== Drosophila melanogaster mib2 – RING-type E3 ubiquitin transferase ==

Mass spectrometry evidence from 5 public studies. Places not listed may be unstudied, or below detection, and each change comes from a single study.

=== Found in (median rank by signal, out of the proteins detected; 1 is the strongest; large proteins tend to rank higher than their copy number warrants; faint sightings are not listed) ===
prepupa: rank 2300 of 6900 (1 study)
S2R+ cells: rank 1800 of 4200 (1 study)
testis: rank 2300 of 5700 (1 study)
larva: rank 2700 of 5100 (2 studies, 1700 to 3600)

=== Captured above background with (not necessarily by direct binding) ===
oligo-dT polyA+ RNA pull-downs from Drosophila S2 cells | UV crosslinked vs non-crosslinked | quantified only in UV (n=3)
oligo-dT polyA+ RNA pull-downs from Drosophila S2 cells | formaldehyde crosslinked vs non-crosslinked | quantified only in FA (n=3)